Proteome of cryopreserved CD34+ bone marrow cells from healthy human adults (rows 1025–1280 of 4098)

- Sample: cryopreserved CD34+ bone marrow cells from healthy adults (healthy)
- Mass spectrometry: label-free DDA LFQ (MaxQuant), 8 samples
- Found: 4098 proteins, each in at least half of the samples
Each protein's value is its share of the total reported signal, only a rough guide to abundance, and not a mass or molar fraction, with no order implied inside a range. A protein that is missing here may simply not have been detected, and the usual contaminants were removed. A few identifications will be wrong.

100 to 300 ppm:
- AGK (Acylglycerol kinase, mitochondrial) [Q53H12]
- ALDH4A1 (Delta-1-pyrroline-5-carboxylate dehydrogenase, mitochondrial) [P30038]
- ALDH6A1 (Methylmalonate-semialdehyde/malonate-semialdehyde dehydrogenase [acylating], mitochondrial) [Q02252]
- ARHGAP4 (Rho GTPase-activating protein 4) [P98171]
- ARRB1 (Beta-arrestin-1) [P49407]
- ATP5MG (ATP synthase F(0) complex subunit g, mitochondrial) [O75964]
- ATPAF1 (ATP synthase mitochondrial F1 complex assembly factor 1) [Q5TC12]
- ATXN10 (Ataxin-10) [Q9UBB4]
- BAZ1B (Tyrosine-protein kinase BAZ1B) [Q9UIG0]
- BIN2 (Bridging integrator 2) [Q9UBW5]
- BLVRB (Flavin reductase (NADPH)) [P30043]
- CCNK (Cyclin-K) [O75909]
- CFB (Complement factor B) [P00751]
- CHERP (Calcium homeostasis endoplasmic reticulum protein) [Q8IWX8]
- CKAP5 (Cytoskeleton-associated protein 5) [Q14008]
- CLTA (Clathrin light chain A) [P09496]
- CNOT1 (CCR4-NOT transcription complex subunit 1) [A5YKK6]
- CNPY2 (Protein canopy homolog 2) [Q9Y2B0]
- CNPY3 (Protein canopy homolog 3) [Q9BT09]
- COPG2 (Coatomer subunit gamma-2) [Q9UBF2]
- COPS4 (COP9 signalosome complex subunit 4) [Q9BT78]
- COX6A1 (Cytochrome c oxidase subunit 6A1, mitochondrial) [P12074]
- CPT2 (Carnitine O-palmitoyltransferase 2, mitochondrial) [P23786]
- CSDE1 (Cold shock domain-containing protein E1) [O75534]
- CSNK2B (Casein kinase II subunit beta) [P67870]
- CTCF (Transcriptional repressor CTCF) [P49711]
- CUTA (Protein CutA) [O60888]
- CYFIP1 (Cytoplasmic FMR1-interacting protein 1) [Q7L576]
- DAD1 (Dolichyl-diphosphooligosaccharide--protein glycosyltransferase subunit DAD1) [P61803]
- DDX23 (Probable ATP-dependent RNA helicase DDX23) [Q9BUQ8]
- DDX46 (Probable ATP-dependent RNA helicase DDX46) [Q7L014]
- DNTT (DNA nucleotidylexotransferase) [P04053]
- DPF2 (Zinc finger protein ubi-d4) [Q92785]
- EFHD2 (EF-hand domain-containing protein D2) [Q96C19]
- EIF1AX (Eukaryotic translation initiation factor 1A, X-chromosomal) [P47813]
- ERGIC1 (Endoplasmic reticulum-Golgi intermediate compartment protein 1) [Q969X5]
- ERO1A (ERO1-like protein alpha) [Q96HE7]
- ETHE1 (Persulfide dioxygenase ETHE1, mitochondrial) [O95571]
- ETV6 (Transcription factor ETV6) [P41212]
- FNBP1 (Formin-binding protein 1) [Q96RU3]
- GBE1 (1,4-alpha-glucan-branching enzyme) [Q04446]
- GCDH (Glutaryl-CoA dehydrogenase, mitochondrial) [Q92947]
- GET3 (ATPase GET3) [O43681]
- GLS (Glutaminase kidney isoform, mitochondrial) [O94925]
- GLYR1 (Cytokine-like nuclear factor N-PAC) [Q49A26]
- GNPDA1 (Glucosamine-6-phosphate deaminase 1) [P46926]
- GRB2 (Growth factor receptor-bound protein 2) [P62993]
- GSPT1 (Eukaryotic peptide chain release factor GTP-binding subunit ERF3A) [P15170]
- GSS (Glutathione synthetase) [P48637]
- H1-3 (Histone H1.3) [P16402]
- HARS1 (Histidine--tRNA ligase, cytoplasmic) [P12081]
- HDAC2 (Histone deacetylase 2) [Q92769]
- HDHD5 (Haloacid dehalogenase-like hydrolase domain-containing 5) [Q9BXW7]
- HEXA (Beta-hexosaminidase subunit alpha) [P06865]
- HMGB3 (High mobility group protein B3) [O15347]
- HSD17B11 (Estradiol 17-beta-dehydrogenase 11) [Q8NBQ5]
- HSP90AB2P (Putative heat shock protein HSP 90-beta 2) [Q58FF8]
- IARS2 (Isoleucine--tRNA ligase, mitochondrial) [Q9NSE4]
- IKBKB (Inhibitor of nuclear factor kappa-B kinase subunit beta) [O14920]
- ISYNA1 (Inositol-3-phosphate synthase 1) [Q9NPH2]
- ITPR2 (Inositol 1,4,5-trisphosphate-gated calcium channel ITPR2) [Q14571]
- LAMTOR1 (Ragulator complex protein LAMTOR1) [Q6IAA8]
- LARP1 (La-related protein 1) [Q6PKG0]
- LASP1 (LIM and SH3 domain protein 1) [Q14847]
- LETM1 (Mitochondrial proton/calcium exchanger protein) [O95202]
- LRRFIP1 (Leucine-rich repeat flightless-interacting protein 1) [Q32MZ4]
- M6PR (Cation-dependent mannose-6-phosphate receptor) [P20645]
- MAN2B1 (Lysosomal alpha-mannosidase) [O00754]
- MBOAT7 (Membrane-bound acylglycerophosphatidylinositol O-acyltransferase MBOAT7) [Q96N66]
- MCCC1 (Methylcrotonoyl-CoA carboxylase subunit alpha, mitochondrial) [Q96RQ3]
- MESD (LRP chaperone MESD) [Q14696]
- MGST1 (Microsomal glutathione S-transferase 1) [P10620]
- MRPL12 (Large ribosomal subunit protein bL12m) [P52815]
- MTPN (Myotrophin) [P58546]
- MYDGF (Myeloid-derived growth factor) [Q969H8]
- NDUFA10 (NADH dehydrogenase [ubiquinone] 1 alpha subcomplex subunit 10, mitochondrial) [O95299]
- NDUFA4 (Cytochrome c oxidase subunit NDUFA4) [O00483]
- NDUFA8 (NADH dehydrogenase [ubiquinone] 1 alpha subcomplex subunit 8) [P51970]
- NDUFS2 (NADH dehydrogenase [ubiquinone] iron-sulfur protein 2, mitochondrial) [O75306]
- NHERF1 (Na(+)/H(+) exchange regulatory cofactor NHE-RF1) [O14745]
- NIT2 (Omega-amidase NIT2) [Q9NQR4]
- NPLOC4 (Nuclear protein localization protein 4 homolog) [Q8TAT6]
- NSFL1C (NSFL1 cofactor p47) [Q9UNZ2]
- NSUN2 (RNA cytosine C(5)-methyltransferase NSUN2) [Q08J23]
- NUP107 (Nuclear pore complex protein Nup107) [P57740]
- NUP98 (Nuclear pore complex protein Nup98-Nup96) [P52948]
- OSBPL8 (Oxysterol-binding protein-related protein 8) [Q9BZF1]
- PDCD11 (Protein RRP5 homolog) [Q14690]
- PNN (Pinin) [Q9H307]
- PRMT5 (Protein arginine N-methyltransferase 5) [O14744]
- PRPF31 (U4/U6 small nuclear ribonucleoprotein Prp31) [Q8WWY3]
- PSMB10 (Proteasome subunit beta type-10) [P40306]
- PSMB3 (Proteasome subunit beta type-3) [P49720]
- PSMB7 (Proteasome subunit beta type-7) [Q99436]
- PSMD14 (26S proteasome non-ATPase regulatory subunit 14) [O00487]
- PSMD4 (26S proteasome non-ATPase regulatory subunit 4) [P55036]
- PTPA (Serine/threonine-protein phosphatase 2A activator) [Q15257]
- RAB32 (Ras-related protein Rab-32) [Q13637]
- RCN1 (Reticulocalbin-1) [Q15293]
- RNASET2 (Ribonuclease T2) [O00584]
- RNPEP (Aminopeptidase B) [Q9H4A4]
- RPL34 (Large ribosomal subunit protein eL34) [P49207]
- RPS29 (Small ribosomal subunit protein uS14) [P62273]
- RRBP1 (Ribosome-binding protein 1) [Q9P2E9]
- RRM1 (Ribonucleoside-diphosphate reductase large subunit) [P23921]
- RTN3 (Reticulon-3) [O95197]
- SACM1L (Phosphatidylinositol-3-phosphatase SAC1) [Q9NTJ5]
- SAR1A (Small COPII coat GTPase SAR1A) [Q9NR31]
- SART1 (U4/U6.U5 tri-snRNP-associated protein 1) [O43290]
- SEC23B (Protein transport protein Sec23B) [Q15437]
- SKIC8 (Superkiller complex protein 8) [Q9GZS3]
- SKP1 (S-phase kinase-associated protein 1) [P63208]
- SLC25A20 (Mitochondrial carnitine/acylcarnitine carrier protein) [O43772]
- SLIRP (SRA stem-loop-interacting RNA-binding protein, mitochondrial) [Q9GZT3]
- SMARCB1 (SWI/SNF-related matrix-associated actin-dependent regulator of chromatin subfamily B member 1) [Q12824]
- SNRNP40 (U5 small nuclear ribonucleoprotein 40 kDa protein) [Q96DI7]
- SNRPF (Small nuclear ribonucleoprotein F) [P62306]
- SON (Protein SON) [P18583]
- SPCS2 (Signal peptidase complex subunit 2) [Q15005]
- SQOR (Sulfide:quinone oxidoreductase, mitochondrial) [Q9Y6N5]
- SRM (Spermidine synthase) [P19623]
- SRPRA (Signal recognition particle receptor subunit alpha) [P08240]
- SRRM1 (Serine/arginine repetitive matrix protein 1) [Q8IYB3]
- SRSF10 (Serine/arginine-rich splicing factor 10) [O75494]
- STING1 (Stimulator of interferon genes protein) [Q86WV6]
- STT3B (Dolichyl-diphosphooligosaccharide--protein glycosyltransferase subunit STT3B) [Q8TCJ2]
- SURF4 (Surfeit locus protein 4) [O15260]
- TBL1XR1 (F-box-like/WD repeat-containing protein TBL1XR1) [Q9BZK7]
- TCEA1 (Transcription elongation factor A protein 1) [P23193]
- TCERG1 (Transcription elongation regulator 1) [O14776]
- TM9SF2 (Transmembrane 9 superfamily member 2) [Q99805]
- TMED2 (Transmembrane emp24 domain-containing protein 2) [Q15363]
- TMED9 (Transmembrane emp24 domain-containing protein 9) [Q9BVK6]
- TMOD3 (Tropomodulin-3) [Q9NYL9]
- TMT1A (Thiol S-methyltransferase TMT1A) [Q9H8H3]
- TST (Thiosulfate sulfurtransferase) [Q16762]
- TUBA4A (Tubulin alpha-4A chain) [P68366]
- USP9X (Ubiquitin carboxyl-terminal hydrolase 9X) [Q93008]
- VPS26A (Vacuolar protein sorting-associated protein 26A) [O75436]
- VRK1 (Serine/threonine-protein kinase VRK1) [Q99986]
- XPNPEP1 (Xaa-Pro aminopeptidase 1) [Q9NQW7]
- ZNF512 (Zinc finger protein 512) [Q96ME7]

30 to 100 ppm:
- ABCF1 (ATP-binding cassette sub-family F member 1) [Q8NE71]
- ABRACL (Costars family protein ABRACL) [Q9P1F3]
- ACOT2 (Acyl-coenzyme A thioesterase 2, mitochondrial) [P49753]
- ADSS2 (Adenylosuccinate synthetase isozyme 2) [P30520]
- AFG3L2 (Mitochondrial inner membrane m-AAA protease component AFG3L2) [Q9Y4W6]
- AIMP1 (Aminoacyl tRNA synthase complex-interacting multifunctional protein 1) [Q12904]
- ALDH16A1 (Aldehyde dehydrogenase family 16 member A1) [Q8IZ83]
- ALDH18A1 (Delta-1-pyrroline-5-carboxylate synthase) [P54886]
- ALDH1B1 (Aldehyde dehydrogenase X, mitochondrial) [P30837]
- APBB1IP (Amyloid beta A4 precursor protein-binding family B member 1-interacting protein) [Q7Z5R6]
- ARHGAP45 (Rho GTPase-activating protein 45) [Q92619]
- ARHGEF6 (Rho guanine nucleotide exchange factor 6) [Q15052]
- ARL8B (ADP-ribosylation factor-like protein 8B) [Q9NVJ2]
- ASAH1 (Acid ceramidase) [Q13510]
- ATP5F1D (ATP synthase F(1) complex subunit delta, mitochondrial) [P30049]
- ATP5MK (ATP synthase F(0) complex subunit k, mitochondrial) [Q96IX5]
- BCAT2 (Branched-chain-amino-acid aminotransferase, mitochondrial) [O15382]
- BID (BH3-interacting domain death agonist) [P55957]
- BLMH (Bleomycin hydrolase) [Q13867]
- BLVRA (Biliverdin reductase A) [P53004]
- BTK (Tyrosine-protein kinase BTK) [Q06187]
- BZW2 (eIF5-mimic protein 1) [Q9Y6E2]
- CALU (Calumenin) [O43852]
- CIRBP (Cold-inducible RNA-binding protein) [Q14011]
- CNN2 (Calponin-2) [Q99439]
- COPZ1 (Coatomer subunit zeta-1) [P61923]
- CORO1B (Coronin-1B) [Q9BR76]
- CPOX (Oxygen-dependent coproporphyrinogen-III oxidase, mitochondrial) [P36551]
- CRKL (Crk-like protein) [P46109]
- CRYZ (Quinone oxidoreductase) [Q08257]
- CRYZL1 (Quinone oxidoreductase-like protein 1) [O95825]
- CSK (Tyrosine-protein kinase CSK) [P41240]
- CSTF3 (Cleavage stimulation factor subunit 3) [Q12996]
- DARS2 (Aspartate--tRNA ligase, mitochondrial) [Q6PI48]
- DCK (Deoxycytidine kinase) [P27707]
- DCPS (m7GpppX diphosphatase) [Q96C86]
- DDAH2 (Putative hydrolase DDAH2) [O95865]
- DEFA3 (Neutrophil defensin 3) [P59666]
- DIABLO (Diablo IAP-binding mitochondrial protein) [Q9NR28]
- DIAPH1 (Protein diaphanous homolog 1) [O60610]
- DNAJA2 (DnaJ homolog subfamily A member 2) [O60884]
- DYNLL1 (Dynein light chain 1, cytoplasmic) [P63167]
- EDC4 (Enhancer of mRNA-decapping protein 4) [Q6P2E9]
- EIF2AK2 (Interferon-induced, double-stranded RNA-activated protein kinase) [P19525]
- EIF2S2 (Eukaryotic translation initiation factor 2 subunit 2) [P20042]
- EIF3J (Eukaryotic translation initiation factor 3 subunit J) [O75822]
- ETF1 (Eukaryotic peptide chain release factor subunit 1) [P62495]
- FAM120A (Constitutive coactivator of PPAR-gamma-like protein 1) [Q9NZB2]
- FECH (Ferrochelatase, mitochondrial) [P22830]
- GLRX3 (Glutaredoxin-3) [O76003]
- HEATR1 (HEAT repeat-containing protein 1) [Q9H583]
- ITGB1 (Integrin beta-1) [P05556]
- LANCL1 (Glutathione S-transferase LANCL1) [O43813]
- LNPEP (Leucyl-cystinyl aminopeptidase) [Q9UIQ6]
- LRBA (Lipopolysaccharide-responsive and beige-like anchor protein) [P50851]
- LYN (Tyrosine-protein kinase Lyn) [P07948]
- MAPRE2 (Microtubule-associated protein RP/EB family member 2) [Q15555]
- MKI67 (Proliferation marker protein Ki-67) [P46013]
- MPST (3-mercaptopyruvate sulfurtransferase) [P25325]
- MTAP (S-methyl-5'-thioadenosine phosphorylase) [Q13126]
- MYH10 (Myosin-10) [P35580]
- MZB1 (Marginal zone B- and B1-cell-specific protein) [Q8WU39]
- NAGK (N-acetyl-D-glucosamine kinase) [Q9UJ70]
- NDUFB10 (NADH dehydrogenase [ubiquinone] 1 beta subcomplex subunit 10) [O96000]
- NOP2 (28S rRNA (cytosine(4447)-C(5))-methyltransferase) [P46087]
- NPC2 (NPC intracellular cholesterol transporter 2) [P61916]
- NUDT5 (ADP-sugar pyrophosphatase) [Q9UKK9]
- NUP214 (Nuclear pore complex protein Nup214) [P35658]
- OCIAD1 (OCIA domain-containing protein 1) [Q9NX40]
- PAFAH1B3 (Platelet-activating factor acetylhydrolase IB subunit alpha1) [Q15102]
- PELP1 (Proline-, glutamic acid- and leucine-rich protein 1) [Q8IZL8]
- PHPT1 (14 kDa phosphohistidine phosphatase) [Q9NRX4]
- POLD1 (DNA polymerase delta catalytic subunit) [P28340]
- POLDIP3 (Polymerase delta-interacting protein 3) [Q9BY77]
- POLR2H (DNA-directed RNA polymerases I, II, and III subunit RPABC3) [P52434]
- PPP1R7 (Protein phosphatase 1 regulatory subunit 7) [Q15435]
- PRSS57 (Serine protease 57) [Q6UWY2]
- PSMB4 (Proteasome subunit beta type-4) [P28070]
- PSMD7 (26S proteasome non-ATPase regulatory subunit 7) [P51665]
- PTGS1 (Prostaglandin G/H synthase 1) [P23219]
- RBM4 (RNA-binding protein 4) [Q9BWF3]
- RHOG (Rho-related GTP-binding protein RhoG) [P84095]
- RNASEH2A (Ribonuclease H2 subunit A) [O75792]
- RNF213 (E3 ubiquitin-protein ligase RNF213) [Q63HN8]
- RNPS1 (RNA-binding protein with serine-rich domain 1) [Q15287]
- RO60 (RNA-binding protein RO60) [P10155]
- RPL35 (Large ribosomal subunit protein uL29) [P42766]
- RPRD1B (Regulation of nuclear pre-mRNA domain-containing protein 1B) [Q9NQG5]
- RSF1 (Remodeling and spacing factor 1) [Q96T23]
- RSU1 (Ras suppressor protein 1) [Q15404]
- SAP18 (Histone deacetylase complex subunit SAP18) [O00422]
- SF3B4 (Splicing factor 3B subunit 4) [Q15427]
- SIN3A (Paired amphipathic helix protein Sin3a) [Q96ST3]
- SLC4A2 (Anion exchange protein 2) [P04920]
- SMC4 (Structural maintenance of chromosomes protein 4) [Q9NTJ3]
- SNRPC (U1 small nuclear ribonucleoprotein C) [P09234]
- SNRPG/SNRPGP15 (Small nuclear ribonucleoprotein G) [P62308]
- SRP54 (Signal recognition particle subunit SRP54) [P61011]
- SUCLA2 (Succinate--CoA ligase [ADP-forming] subunit beta, mitochondrial) [Q9P2R7]
- SUPT5H (Transcription elongation factor SPT5) [O00267]
- SYNE1 (Nesprin-1) [Q8NF91]
- TBCA (Tubulin-specific chaperone A) [O75347]
- TES (Testin) [Q9UGI8]
- THOC2 (THO complex subunit 2) [Q8NI27]
- TKFC (Triokinase/FMN cyclase) [Q3LXA3]
- TOMM22 (Mitochondrial import receptor subunit TOM22 homolog) [Q9NS69]
- TSNAX (Translin-associated protein X) [Q99598]
- UBA3 (NEDD8-activating enzyme E1 catalytic subunit) [Q8TBC4]
- UBE2D3/UBE2D2 (Ubiquitin-conjugating enzyme E2 D3) [P61077]
- UBE2V1 (Ubiquitin-conjugating enzyme E2 variant 1) [Q13404]
- UBQLN1 (Ubiquilin-1) [Q9UMX0]
- UHRF1 (E3 ubiquitin-protein ligase UHRF1) [Q96T88]
- YLPM1 (YLP motif-containing protein 1) [P49750]
- ZNF207 (BUB3-interacting and GLEBS motif-containing protein ZNF207) [O43670]